P62802 – Histone H4 in Sus scrofa

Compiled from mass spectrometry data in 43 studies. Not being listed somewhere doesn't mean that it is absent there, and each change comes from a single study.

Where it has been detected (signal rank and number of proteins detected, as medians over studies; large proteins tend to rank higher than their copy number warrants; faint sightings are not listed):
• anterior pituitary cells  no. 2 of 6400 (1 study)
• pancreatic ductal organoids  no. 3 of 8300 (1 study)
• lung  no. 4 of 6100 (1 study)
• lung  no. 3 of 920 (1 study)
• muscle satellite cells  no. 7 of 2700 (1 study)
• pancreas  no. 11 of 6500 (2 studies, 4 to 18)
• stomach fundus  no. 12 of 2400 (1 study)
• breast  no. 12 of 2200 (1 study)
• IPEC-J2 cells (Sus scrofa with Salmonella enterica)  no. 12 of 2100 (1 study)
• ileum  no. 16 of 3300 (1 study)
• stomach pylorus  no. 17 of 3000 (1 study)
• longissimus dorsi muscle  no. 22 of 5100 (1 study)
• glomerulus  no. 12 of 1400 (1 study)
• duodenum  no. 21 of 3500 (1 study)
• Sertoli cells  no. 3 of 59 (1 study)
• proximal colon  no. 26 of 3500 (1 study)
• distal colon  no. 25 of 3200 (1 study)
• kidney  no. 26 of 3300 (1 study)
• heart left ventricle  no. 28 of 3500 (1 study)
• small intestine submucosa  no. 18 of 1300 (1 study)
• articular cartilage  no. 12 of 520 (1 study)
• maxillary alveolar bone  no. 11 of 430 (1 study)
• caudate nucleus  no. 39 of 5100 (1 study)
• IPEC-J2 cells  no. 26 of 2000 (1 study)
• cecum  no. 37 of 3500 (1 study)
• bladder urothelium  no. 17 of 490 (1 study)
• skeletal muscle (thigh)  no. 36 of 1700 (1 study)
• liver  no. 37 of 1500 (1 study)
• heart  no. 40 of 1700 (3 studies, 15 to 82)
• adenohypophysis  no. 50 of 2600 (1 study)
• skeletal muscle (upper arm)  no. 41 of 1600 (1 study)
• cartilage  no. 8 of 54 (1 study)
• mandibular alveolar bone  no. 22 of 400 (1 study)
• feces (microbial community with Sus scrofa domesticus)  no. 15 of 160 (1 study)
• jejunum  no. 72 of 3500 (1 study)
• artery  no. 62 of 2100 (1 study)
• granulosa cells  no. 83 of 3700 (2 studies, 8 to 160)
• liver  no. 61 of 1900 (1 study)
• sperm  no. 63 of 1800 (1 study)
• skeletal muscle  no. 84 of 2100 (3 studies, 67 to 120)
• vocal fold  no. 77 of 1600 (1 study)
• biceps femoris muscle  no. 79 of 910 (1 study)
• triceps brachii muscle  no. 84 of 950 (1 study)
• fermented sausage (Sus scrofa with Lactococcus lactis)  no. 150 of 1900 (1 study)
• endometrium  no. 280 of 5100 (1 study)
• heart  no. 160 of 1400 (1 study)
• blood plasma  no. 160 of 1000 (1 study)
• retina  no. 65 of 170 (1 study)
• skeletal muscle  no. 390 of 780 (1 study)
• cerebral cortex  no. 1000 of 4600 (1 study)
• jejunum  no. 620 of 1300 (1 study)
• jejunum (Sus scrofa domesticus with Porcine epidemic diarrhea virus)  no. 660 of 1300 (1 study)
• sperm  no. 1000 of 1700 (1 study)

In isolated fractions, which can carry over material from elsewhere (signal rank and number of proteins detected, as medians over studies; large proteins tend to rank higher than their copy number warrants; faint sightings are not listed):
• small intestine, decellularized extracellular matrix  no. 2 of 320 (1 study)
• small intestine, extracellular matrix  no. 3 of 700 (1 study)
• stomach, decellularized extracellular matrix  no. 5 of 310 (1 study)
• stomach, extracellular matrix  no. 15 of 560 (1 study)
• skin, decellularized extracellular matrix  no. 3 of 22 (1 study)
• liver, microsomes  no. 32 of 1600 (1 study)
• artery, decellularized extracellular matrix  no. 43 of 2400 (1 study)
• breast, decellularized extracellular matrix  no. 35 of 1300 (1 study)
• esophagus, decellularized extracellular matrix  no. 11 of 93 (1 study)
• seminal plasma, extracellular vesicles  no. 260 of 1200 (1 study)

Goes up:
• abdominal sepsis with early APRV vs sham laparotomy — blood plasma of female Yorkshire pigs depleted of abundant proteins, 36 h into the experiment — 4.2x (n=4)

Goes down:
• differentiated vs proliferating, DMD — satellite cells isolated from skeletal muscle of 3-day-old pigs and expanded in culture — 1.9x (n=4)